**rplC Large ribosomal subunit protein uL3 in Flavobacterium johnsoniae**

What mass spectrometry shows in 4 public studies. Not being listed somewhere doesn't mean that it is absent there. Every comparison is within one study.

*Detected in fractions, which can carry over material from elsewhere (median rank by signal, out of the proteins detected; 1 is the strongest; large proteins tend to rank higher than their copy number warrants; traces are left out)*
  cultured cells, 70S ribosomes — no. 3 of 81 (1 study)
  cultured cells, 50S ribosomal subunits — no. 3 of 80 (1 study)
  cultured cells, membranes — no. 80 of 1700 (2 studies, 42 to 120)
  cultured cells, soluble fraction — no. 110 of 2400 (1 study)
  cultured cells, culture medium — no. 110 of 1200 (1 study)
  cultured cells, outer membrane — no. 150 of 1800 (1 study)